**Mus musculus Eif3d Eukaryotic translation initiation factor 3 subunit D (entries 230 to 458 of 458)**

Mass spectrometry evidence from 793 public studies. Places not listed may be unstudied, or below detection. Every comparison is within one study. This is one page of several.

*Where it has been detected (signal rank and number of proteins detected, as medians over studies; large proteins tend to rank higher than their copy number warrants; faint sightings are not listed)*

• cecum [rank 1200 of 4200 (1 study)]
• microglia [rank 1300 of 5600 (10 studies, middle half 1000 to 1800)]
• cortex [rank 1200 of 4200 (1 study)]
• dorsal root ganglion macrophages [rank 780 of 1900 (1 study)]
• heart left ventricle [rank 1200 of 4200 (5 studies, 850 to 1400)]
• hippocampal neurons [rank 1600 of 7300 (2 studies, 1200 to 1900)]
• forepaw [rank 1100 of 3500 (1 study)]
• splenic red pulp macrophages [rank 1500 of 6400 (1 study)]
• synovial fluid cells [rank 1000 of 3100 (1 study)]
• kidney [rank 1400 of 5200 (24 studies, middle half 1200 to 1500)]
• back skin [rank 1100 of 3600 (1 study)]
• cerebral cortex [rank 1300 of 5000 (13 studies, middle half 1200 to 2000)]
• colon crypt stem cells [rank 760 of 1600 (1 study)]
• kidney tubules [rank 1500 of 6100 (2 studies)]
• cortical cultures [rank 1300 of 4200 (1 study)]
• muscle [rank 1100 of 3500 (2 studies, 1000 to 1300)]
• tibialis anterior muscle [rank 960 of 2500 (2 studies, 900 to 1000)]
• primary hepatocytes [rank 1400 of 4900 (2 studies, 980 to 1700)]
• gonadal white adipocytes [rank 1700 of 7600 (1 study)]
• frontal cortex [rank 1400 of 5400 (2 studies, 1000 to 1900)]
• cardiomyocytes [rank 1200 of 3900 (2 studies, 960 to 1500)]
• EpH4 cells [rank 840 of 1800 (1 study)]
• MII oocytes [rank 1400 of 5200 (3 studies, 1300 to 3100)]
• right ventricle [rank 1400 of 4900 (3 studies, 1400 to 1700)]
• embryo [rank 1400 of 5400 (2 studies, 470 to 2400)]
• oocytes [rank 1200 of 3600 (4 studies, 710 to 1800)]
• superior mesenteric artery [rank 1000 of 2400 (1 study)]
• forebrain [rank 1800 of 7600 (1 study)]
• spinal cord [rank 1200 of 3300 (5 studies, 430 to 1800)]
• sublingual gland [rank 1300 of 3900 (1 study)]
• orthotopic ovarian tumor [rank 630 of 930 (1 study)]
• kidney (Mus musculus with Mouse kidney parvovirus) [rank 950 of 2100 (1 study)]
• 4-cell embryo [rank 1300 of 3600 (2 studies, 1200 to 1400)]
• mixed forebrain culture [rank 1200 of 3300 (1 study)]
• cortico-hippocampal neurons [rank 1300 of 3800 (1 study)]
• left ventricle [rank 1500 of 4900 (4 studies, 1400 to 1600)]
• cortical GFP-negative cells [rank 1400 of 3900 (2 studies, 1200 to 1500)]
• retina [rank 1300 of 3800 (14 studies, middle half 1100 to 1500)]
• colon absorptive progenitor cells [rank 880 of 1600 (1 study)]
• skin [rank 1100 of 2600 (4 studies, 850 to 1200)]
• cecal submucosal edema [rank 980 of 2100 (1 study)]
• cornea [rank 730 of 1100 (1 study)]
• prefrontal cortex [rank 1700 of 5600 (4 studies, 1100 to 2100)]
• sperm [rank 1500 of 4600 (2 studies, 1400 to 1600)]
• subcutaneous white adipose tissue [rank 1700 of 6100 (3 studies, 1300 to 2000)]
• soleus muscle [rank 1500 of 4800 (5 studies, 1000 to 2000)]
• skeletal muscle [rank 1400 of 3700 (12 studies, middle half 1300 to 1500)]
• prostate [rank 1300 of 3100 (2 studies, 1200 to 1300)]
• heart [rank 1500 of 3900 (29 studies, middle half 1300 to 1700)]
• lung neutrophils [rank 1500 of 4000 (2 studies, 860 to 2100)]
• blood myeloid cells [rank 1800 of 6000 (1 study)]
• sciatic nerve [rank 1700 of 5500 (6 studies, 800 to 2800)]
• blood plasma [rank 1200 of 2400 (1 study)]
• rectus femoris muscle [rank 1200 of 2700 (1 study)]
• dentate gyrus [rank 1500 of 3800 (2 studies, 1100 to 1900)]
• colon enterocytes [rank 930 of 1500 (1 study)]
• oocytes and preimplantation embryos [rank 1200 of 2600 (1 study)]
• gastric epithelial cells [rank 1600 of 4400 (1 study)]
• colon epithelial cells [rank 1700 of 4700 (5 studies, 470 to 2300)]
• gastrocnemius muscle [rank 1500 of 3800 (4 studies, 1200 to 2000)]
• 1-cell embryo [rank 1200 of 2500 (1 study)]
• tendon [rank 1300 of 3000 (2 studies, 1200 to 1500)]
• brain [rank 1700 of 5000 (43 studies, middle half 1300 to 2000)]
• intestinal epithelial cells [rank 2100 of 7300 (1 study)]
• hippocampus [rank 1700 of 4400 (37 studies, middle half 1300 to 1900)]
• striatum [rank 1900 of 5400 (8 studies, middle half 1100 to 2300)]
• late 2-cell embryo [rank 1900 of 5200 (2 studies, 1400 to 2500)]
• aorta [rank 1800 of 4400 (3 studies, 1300 to 2100)]
• 2-cell embryo [rank 1300 of 2200 (1 study)]
• cultured hippocampal neurons [rank 1800 of 4400 (1 study)]
• brain endothelial cells [rank 1800 of 4300 (5 studies, 1600 to 2000)]
• saliva [rank 1400 of 2700 (1 study)]
• colon epithelium (Mus musculus with Citrobacter rodentium) [rank 2200 of 6300 (1 study)]
• intestinal crypts [rank 1700 of 3800 (2 studies, 1200 to 2200)]
• intestine [rank 2200 of 6000 (4 studies, 1800 to 2500)]
• late 1-cell embryo [rank 2000 of 5200 (2 studies, 1400 to 2700)]
• peripheral nerve [rank 1500 of 2900 (1 study)]
• cerebrospinal fluid [rank 1500 of 2800 (1 study)]
• triceps brachii muscle [rank 1300 of 2000 (1 study)]
• aortic root [rank 1500 of 2400 (1 study)]
• corpus callosum [rank 2200 of 5100 (2 studies)]
• marginal zone B cells [rank 2100 of 4900 (1 study)]
• splenic marginal zone B cells [rank 2100 of 4900 (1 study)]
• hypothalamus [rank 2400 of 6200 (6 studies, 1400 to 3000)]
• circle of Willis [rank 2000 of 4000 (1 study)]
• Purkinje cells [rank 1800 of 2600 (1 study)]
• heart infarct border zone [rank 2000 of 2900 (1 study)]
• ventral tegmental area [rank 2200 of 3200 (1 study)]
• astrocytes [rank 3200 of 6800 (2 studies, 2600 to 3800)]
• liver-recruited macrophages [rank 2700 of 4600 (1 study)]

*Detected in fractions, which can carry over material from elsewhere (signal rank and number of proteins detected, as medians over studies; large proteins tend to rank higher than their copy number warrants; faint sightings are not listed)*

• J774 macrophages, light membranes [rank 110 of 3100 (1 study)]
• macrophages, ribosomes [rank 82 of 1400 (1 study)]
• GT1-7 cells, mitochondria [rank 170 of 3400 (1 study)]
• embryonic stem cells, ribosome-associated proteins [rank 100 of 730 (1 study)]
• neocortex, 80S ribosomes [rank 180 of 2200 (1 study)]
• MIN6 cells, extracellular vesicles [rank 130 of 1100 (1 study)]
• embryonic tissues, ribosomes [rank 100 of 570 (1 study)]
• embryonic stem cells, ribosome pellet [rank 120 of 730 (1 study)]
• SCLC cells, extracellular vesicles [rank 240 of 2300 (1 study)]
• iKras PDAC cells, RNA-bound proteins (OOPS interface) [rank 240 of 2200 (1 study)]
• embryonic stem cells, cytosol [rank 300 of 3300 (1 study)]
• C2C12 cells, cytoplasm [rank 440 of 6900 (1 study)]
• embryonic fibroblasts, chromatin gradient fraction 3 [rank 170 of 990 (1 study)]
• bone marrow-derived dendritic cells, phagosomes [rank 270 of 2300 (1 study)]
• stem cells, chromatin [rank 380 of 4300 (1 study)]
• RAW264.7 osteoclast-like cells, extracellular vesicles [rank 150 of 610 (1 study)]
• embryonic fibroblasts, membranes [rank 370 of 3700 (1 study)]
• testis, 80S ribosomes [rank 230 of 1400 (1 study)]
• bone marrow, cytoplasm [rank 530 of 7300 (1 study)]
• hepatic stellate cells, cytosol [rank 350 of 3100 (1 study)]
• MH-S cells, extracellular vesicles [rank 420 of 4300 (1 study)]
• small intestinal epithelial cells, cytosol [rank 500 of 4900 (1 study)]
• heart left ventricle, soluble fraction [rank 470 of 3800 (1 study)]
• RAW264.7 cells, phagosomes [rank 410 of 2800 (1 study)]
• brain and spinal cord, myelin [rank 520 of 4400 (1 study)]
• embryonic stem cells, nucleus [rank 600 of 5400 (2 studies, 450 to 750)]
• embryonic stem cells, nuclear extract [rank 450 of 2700 (1 study)]
• TKE2 cells, extracellular vesicles [rank 300 of 1200 (1 study)]
• embryonic fibroblasts, cytoplasm [rank 400 of 2000 (1 study)]
• mesothelial cells, cytosol [rank 620 of 4200 (1 study)]
• embryonic stem cells, chromatin [rank 740 of 6100 (2 studies, 510 to 980)]
• neocortex, polysomes [rank 420 of 2000 (1 study)]
• pancreatic cancer cells, culture medium [rank 520 of 2800 (1 study)]
• cortical neurons, membranes [rank 430 of 1900 (1 study)]
• primary myoblasts, cytoplasm [rank 640 of 3800 (1 study)]
• liver, extracellular vesicles [rank 400 of 1400 (1 study)]
• dermal microvascular endothelial cells, extracellular vesicles [rank 640 of 3300 (1 study)]
• brain endothelial cells, extracellular vesicles [rank 780 of 4900 (1 study)]
• epiblast stem cells, chromatin [rank 710 of 4000 (1 study)]
• cortical neuron soma, soma [rank 870 of 5800 (1 study)]
• astrocytes, culture medium [rank 670 of 3400 (1 study)]
• frontal cortex, synaptosomes [rank 630 of 3000 (1 study)]
• iKras PDAC cells, OOPS organic phase [rank 610 of 2600 (1 study)]
• liver, post-nuclear supernatant [rank 750 of 3800 (1 study)]
• cancer-associated fibroblasts, culture medium [rank 720 of 3400 (1 study)]
• liver, cytoplasm [rank 1000 of 6600 (1 study)]
• gonadal white adipocytes, culture medium [rank 1100 of 6900 (1 study)]
• brain, nucleus [rank 730 of 3100 (1 study)]
• heart, decellularized extracellular matrix [rank 680 of 2600 (1 study)]
• T-cell blasts, exosomes [rank 780 of 3500 (1 study)]
• GT1-7 cells, light organelle pellet [rank 820 of 3500 (1 study)]
• bone marrow neutrophils, neutrophil extracellular traps [rank 960 of 4600 (1 study)]
• retina photoreceptor segments, photoreceptor segments [rank 780 of 3000 (1 study)]
• 9091 pancreatic cancer cells, culture medium [rank 750 of 2700 (1 study)]
• C2C12 cells, nucleus [rank 1100 of 5800 (1 study)]
• pluripotent stem cells, chromatin [rank 1100 of 5600 (1 study)]
• cerebral cortex, cytosol [rank 1400 of 8200 (1 study)]
• lung, nuclear extract [rank 1300 of 7400 (1 study)]
• small intestinal epithelial cells, membranes [rank 1200 of 6400 (1 study)]
• hepatic stellate cells, membranes [rank 950 of 3900 (1 study)]
• lung, extracellular vesicles [rank 920 of 3600 (1 study)]
• pancreas, soluble fraction [rank 970 of 4000 (1 study)]
• hippocampus, cytosol [rank 1400 of 7800 (1 study)]
• bone marrow neutrophils, neutrophil extracellular traps (Mus musculus with SFTS virus) [rank 1000 of 4200 (1 study)]
• liver, nuclear extract [rank 1300 of 6500 (1 study)]
• heart, membranes [rank 1100 of 4900 (1 study)]
• inferior colliculus, synaptosome-enriched P2 fraction [rank 1100 of 4700 (1 study)]
• mesothelial cells, membranes [rank 1300 of 6000 (1 study)]
• early differentiated embryonic stem cells, chromatin [rank 1100 of 4200 (1 study)]
• retina, membranes [rank 1200 of 4200 (1 study)]
• brain microvessels, microvascular fragments [rank 1700 of 9100 (1 study)]
• gastrocnemius muscle, soluble fraction [rank 1300 of 4300 (1 study)]
• bone marrow, membranes [rank 2000 of 8500 (1 study)]
• kidney, nuclear extract [rank 1900 of 7200 (1 study)]

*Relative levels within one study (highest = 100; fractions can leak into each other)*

• blastocyst 100, morula 42, 8-cell embryo 5, 1-cell embryo 4, down to germinal vesicle oocytes 4
• liver 100, kidney 63, brain 49
• thymus 100, spleen 68, lung 20, kidney 3
• blastocyst 100, morula 66, 8-cell embryo 50, 4-cell embryo 33, down to late 1-cell embryo 30
• BV-2 cells 100, cultured microglia 77, microglia 34
• liver 100, kidney 80, brain 53
• bone marrow 100, spleen 90, large intestine 74, stomach 69, down to brain 46
• paw skin 100, dorsal root ganglion 63, sciatic nerve 33, dorsal spinal cord 32
• fractions of neural stem cells: cytosol 100, whole 62, nucleus 25
• fractions of 4T1 cells: small extracellular vesicles 100, large extracellular vesicles 78, 2800 g pellet 64, blebbisomes 49, down to motile vesicles 18

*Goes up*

• conditioned medium of lethally irradiated mouse 3T3-J2 fibroblast feeder cells; low-quality vs standard-quality feeder layer, medium at 6 h: 2.7× (n=3)
• primary B cells from mouse lymph nodes, activated in culture; LPS + IL-4 stimulation vs naive: 1.8× (n=3)
• primary B cells from mouse lymph nodes; activated vs naive: 2.7× (n=3)
• CD19+ B cells sorted from lymph nodes of adult C57BL/6 mice; LPS and IL-4 (24 h) vs naive: 1.8× (n=3)
• B cells purified from lymph nodes of adult C57BL/6 mice; anti-CD40 + IL-4 (40 h) vs naive: 1.5× (n=3)
• B cells purified from lymph nodes of adult C57BL/6 mice; anti-IgM (40 h) vs naive: 1.9× (n=3)
• B cells purified from lymph nodes of adult C57BL/6 mice; anti-IgM + anti-CD40 (40 h) vs naive: 2.2× (n=3)
• B cells purified from lymph nodes of adult C57BL/6 mice; anti-IgM + anti-CD40 + IL-4 (40 h) vs naive: 2× (n=3)
• B cells purified from lymph nodes of adult C57BL/6 mice; anti-IgM + IL-4 (40 h) vs naive: 1.8× (n=3)
• blastocysts from C57BL/6J female x PWK/PhJ male mice, cultured in vitro from 8-cell embryos vs full-grown oocytes of C57BL/6J female mice; blastocyst vs full-grown oocyte: 3.6× (n=2)
• CD8+ T cells from wild-type mice; CD3/CD28 stimulation for 48 h vs not stimulated, Foxk1 knockout: 1.9× (n=4)
• medium conditioned for 24 h by gonadal white adipose tissue adipocytes from high-fat-diet-fed mice; medium from Atg7 knockout adipocytes vs medium from wild type adipocytes, both on high-fat diet: 1.6× (n=4)
• hearts of 26-day-old Bud23 fl/fl mice; Bud23 knockout (Mck-Cre) vs Cre-negative littermate control: 1.6× (n=3)
• heart tissue of mice; heterozygous Chchd10 mutant knock-in vs wild type: 1.3× (n=4)
• extracellular vesicles from J774 mouse macrophage cultures; Coxiella burnetii infection vs uninfected: 1.7×
• mitochondria isolated from liver of adult C3H/HeJ mice; DEN-induced tumor vs nontumor tissue of DEN-treated mice: 1.8× (n=9)
• mouse oocytes and pre-implantation embryos, zona pellucida removed; morula vs 8-cell embryo: 7.9× (n=2)
• naive CD4+ T cells purified from spleens of mice; 24 h activation with anti-CD3/CD28 vs resting, young mice: 1.7× (n=3)

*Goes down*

• brain of C57BL/6J mice; 4 weeks vs 1 week of age: 1.6× (n=9)
• neutrophils differentiated from mouse Hoxb8 cells for 4 days vs mouse Hoxb8 cell-derived progenitors, before differentiation; day 4 neutrophils vs day 0 progenitors, control cells: 1.7× (n=3)
• back skin of mice; old vs young: 1.3× (n=4)

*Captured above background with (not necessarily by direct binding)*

• brain tissue of wild-type and R6/2 Huntington's disease model mice, co-immunoprecipitation; anti-RBM5 rabbit antibody pull-down vs no-antibody control, wild type: quantified only in WT RBM5 rabbit Ab (n=4)
• RNA-bound peptides from brain cells of 12-week-old wild-type and R6/2 Huntington's disease model mice; UV cross-linked vs non-cross-linked, wild type: 10× (n=5)
• RNA-bound peptides from brain cells of 12-week-old wild-type and R6/2 Huntington's disease model mice; UV cross-linked vs non-cross-linked, R6/2 model: 10× (n=5)
• immunoprecipitates from brain hemispheres of newborn (P0) mice; anti-MYT1L pull-down vs IgG control, in heterozygous Myt1l mutant mice: quantified only in HET MYT1L IP (n=3)
• anti-GR ChIP pull-downs from mouse embryonic fibroblasts; anti-GR pull-down vs IgG pull-down, in wild-type cells: quantified only in wild-type GR (n=3)
• streptavidin pull-downs of BirA*-fusion proximity labeling in mouse embryonic fibroblasts (MEFs); BirA*-Roquin-1 pull-down vs BirA* alone: 5.1× (n=4)
• anti-FLAG pull-downs from Eif4a2-knockout mouse embryonic stem cells; FLAG-Eif4a2 isoform 1 pull-down vs empty FLAG vector: 12× (n=3)
• EU-RNA click-chemistry pull-downs from mouse embryonic stem cells; EU-labelled vs no-EU control, 0 h of NANOG degradation: 2.8× (n=3)
• EU-RNA click-chemistry pull-downs from mouse embryonic stem cells; EU-labelled vs no-EU control, 2 h of NANOG degradation: quantified only in EU 2 h (n=3)
• Hoxb8-immortalized mouse fetal liver hematopoietic progenitor cells, formaldehyde cross-linked, RNA-protein complexes captured by hybridization; Gas5 lncRNA capture vs scrambled oligonucleotide capture: quantified only in Gas5 capture (n=5)
• streptavidin pull-downs of biotinylated proteins from S-phase synchronized mouse NIH3T3 cells; MCM2-TurboID pull-down vs control: 2.2× (n=2)
• nucleic acid affinity pull-downs from lysates of mouse RAW 264.7 macrophages; 5' cap0 ssRNA vs 5' hydroxyl ssRNA: 26× (n=4)
• nucleic acid affinity pull-downs from lysates of mouse RAW 264.7 macrophages; 5' cap1 ssRNA vs 5' hydroxyl ssRNA: 15× (n=4)
• nucleic acid affinity pull-downs from lysates of mouse RAW 264.7 macrophages; 5' cap0 dsRNA vs 5' hydroxyl dsRNA: 130× (n=4)

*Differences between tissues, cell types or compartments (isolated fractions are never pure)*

• extracellular vesicles from mouse 4T1 breast cancer cells; MoVes vs small EVs: 4.9× lower (n=3)
• extracellular vesicles from mouse 4T1 breast cancer cells; MoVes vs large EVs: 4.9× lower (n=3)
• Mus musculus; GFP-positive interneurons vs GFP-negative cells, both from sham mice: 6.5× higher (n=6)
• Mus musculus; dorsal spinal cord vs dorsal root ganglia: 2× lower (n=6)
• Mus musculus; kidney vs brain: 1.5× higher (n=2)
• Mus musculus nuclear extract; kidney vs liver, ZT7: 2× lower (n=3)
• Mus musculus; liver vs brain: 2.1× higher (n=2)
• Mus musculus; liver vs brain: 1.9× higher (n=2)
• Mus musculus; lung vs kidney: 6× higher (n=3)
• Mus musculus nuclear extract; lung vs liver, ZT7: 1.8× lower (n=3)
• mouse neural stem cells; nucleus vs whole cell input: 2.5× lower (n=4)
• mouse neural stem cells; nucleus vs cytosol: 4.1× lower (n=4)
• Mus musculus; outer nuclear layer vs photoreceptor segments, in control mice: 2.5× lower (n=6)
• Mus musculus T-cell blasts; TIS vs parental cell lysate: 11× lower (n=3)
• Mus musculus T-cell blasts; exosomes vs parental cell lysate: 4.5× lower (n=3)
• Mus musculus T-cell blasts; TIS vs parental cell lysate: 3.5× lower (n=3)
• Mus musculus T-cell blasts; exosomes vs parental cell lysate: 2.1× lower (n=3)

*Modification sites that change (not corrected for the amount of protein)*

• S161 phosphorylation (O70194): mouse 3T3-L1 adipocytes differentiated in culture; dexamethasone vs untreated, both insulin-stimulated: 1.6× lower (n=4)
• S161 phosphorylation (O70194): hippocampus of adult male C57BL/6N mice; pilocarpine-induced status epilepticus vs mock treatment, both 4 h after, diazepam given to both: 1.3× higher (n=4)
• Y50 phosphotyrosine (O70194): mouse NMuMG mammary epithelial cells stably expressing the indicated construct; Fgfr2 lacking exon 18 vs full-length Fgfr2: quantified only in Fgfr2-dE18 (n=3)